## Lipids in microdissected lung airways of male BALB/c control mice, positive-mode LC-MS (rows 1–188 of 377)

The lung airways of adult male BALB/c mice were blunt-dissected free of parenchyma from the right lobes. These animals served as controls in a study of ozone and house dust mite allergy: they got intranasal vehicle only and were kept in filtered air. Extracted lipids were profiled by reversed-phase LC-MS in positive ion mode.

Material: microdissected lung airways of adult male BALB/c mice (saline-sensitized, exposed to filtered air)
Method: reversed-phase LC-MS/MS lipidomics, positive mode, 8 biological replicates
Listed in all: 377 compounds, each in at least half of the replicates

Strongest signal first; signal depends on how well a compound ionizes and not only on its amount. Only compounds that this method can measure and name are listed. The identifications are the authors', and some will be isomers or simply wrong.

TG 52:3
TG 52:2
PC 34:1
TG 50:2
TG 54:4
PC 34:2
TG 54:3
PC 36:4
TG 54:5
PC 38:4
TG 50:3
PC 38:6
SM 34:1;O2
PC 32:1
TG 54:2
TG 48:1
TG 52:1
PC 36:2
TG 48:2
SM 42:2;O2
PC 30:0
PC 38:5
SM 36:1;O2
TG 56:4
PC 34:0
TG 56:7
PE O-36:4 or PE P-36:5
TG 56:3
SM 40:1;O2
TG 48:0
PC 36:3
TG 54:6
TG 56:5
SM 38:1;O2
PE 38:4
PC 40:7
TG 52:5
TG 46:1
TG 50:4
SM 42:3;O2
PC 40:5
TG 48:3
SM 34:0;O2
TG 56:6
PS 18:0_22:6
TG 51:2
SM 42:1;O2
TG 53:3
TG 46:0
PC 38:3
PE O-38:5 or PE P-38:6
TG 56:8
TG 51:3
TG 16:0_16:0_22:6
LPC 16:0
PS 18:0_18:1
TG 53:2
TG 54:1
PE 38:6
TG 50:0
PC 31:0
LPC 18:0
TG 46:2
TG 49:1
PC 40:4
PE P-18:0_22:6
TG 51:1
SM 36:2;O2
PC 35:1
TG 58:8
Cer 42:2;O2
PC 33:0
TG 52:4
TG 49:2
TG 58:9
TG 53:4
TG 16:0_18:1_18:3;O2
Cer 34:1;O2
PC 33:1
TG 44:1
PC 36:5
PC 34:3
PE O-34:1 or PE P-34:2
TG 55:3
TG 44:2
TG 54:7
TG 46:3
Cer 42:1;O2
DG 34:2
TG 16:0_16:1_22:6
SM 40:2;O2
TG 18:1_19:1_18:2
PS 18:0_22:4
DG 36:3
SM 41:1;O2
PE 36:1
PE P-18:1_22:6
SM 38:2;O2
PE 36:2
TG 44:0
TG 50:1
SM 36:0;O2
PC 40:8
TG 58:4
PC 38:2
PS 18:0_18:2
TG 58:6
PS 18:0_20:3
DG 34:1
TG 18:0_18:1_22:6
SM 34:2;O2
DG 18:0_20:4
TG 53:1
TG 48:4
PE 18:0_22:4
TG 55:2
TG 58:3
PI 36:4
PC 32:2
PC 35:2
PC 37:4
TG 50:5
SM 37:1;O2
DG 36:4
PC 40:6
TG 51:4
Cer 40:1;O2
TG 49:3
PC 38:1
TG 40:1
TG 52:0
Cer 36:1;O2
PC 39:6
TG 58:10
PE 18:0_20:3
TG 53:5
PE P-16:0_18:2
TG 58:2
PS 34:1
TG 19:1_18:2_18:2
TG 58:5
TG 42:2
GlcCer 42:1;O2
DG 36:2
PI 38:5
TG 42:1
SM 39:1;O2
PE P-18:1_22:5
DG 32:0
TG 56:1
TG 56:9
CAR 16:0
TG 15:0_16:0_16:0
TG 42:0
DG 38:5
SM 42:4
TG 52:6
PC 33:2
PE P-18:2_22:6
PC 18:0_18:0
SM 41:2;O2
TG 49:0
PC O-37:8
Cer 38:1;O2
TG 42:3
SM 33:1;O2
PE 40:5
TG 16:0_18:1_18:3;O
DG 36:0
TG 14:0_15:0_18:2
TG 46:4
GlcCer 18:1;O2/24:1
PI 40:5
TG 18:1_18:1_22:5
PE P-16:0_20:3
PI 38:6
PC 16:0_16:0
Nicotinamide
TG 55:1
PC 20:4_22:4
PE P-17:0_20:4
PC 42:5
TG 60:3
TG 16:0_20:4_22:6
PC 41:6
PC 38:7
DG 36:1
PC 37:2

Common triacylglycerols (TG 52:3, TG 52:2, TG 54:4) and phosphatidylcholines (PC 34:1, PC 34:2, PC 36:4) dominate the signal. In positive mode, triacylglycerols respond strongly, so comparisons across lipid classes are not comparisons of amount.